SCO6549, Methyltransferase domain-containing protein, Streptomyces coelicolor

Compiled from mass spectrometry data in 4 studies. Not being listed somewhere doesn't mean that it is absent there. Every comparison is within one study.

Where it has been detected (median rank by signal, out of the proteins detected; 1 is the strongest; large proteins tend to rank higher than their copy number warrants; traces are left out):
* cultured cells; #720 of 2000 (3 studies, 350 to 790)

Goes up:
* mycelium of Streptomyces coelicolor M1152 from batch fermentations | 65 h vs 33 h after inoculation (after vs before phosphate depletion) | 1.9-fold (n=3)
* Streptomyces coelicolor A3(2) scbA deletion strains grown on solid 79NG medium | atrA overexpression vs empty vector, both in scbA deletion strain, 27 h | 2.1-fold (n=3)

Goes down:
* Streptomyces coelicolor colonies grown on SFM agar | strain 2H1I vs wild type | 4.8-fold (n=3)
* Streptomyces coelicolor colonies grown on SFM agar | strain 8H1B vs wild type | 3.2-fold (n=3)
* Streptomyces coelicolor colonies grown on SFM agar | strain 9H1A vs wild type | 3.8-fold (n=3)
* Streptomyces coelicolor colonies grown on SFM agar | strain 9H1B vs wild type | 3.3-fold (n=3)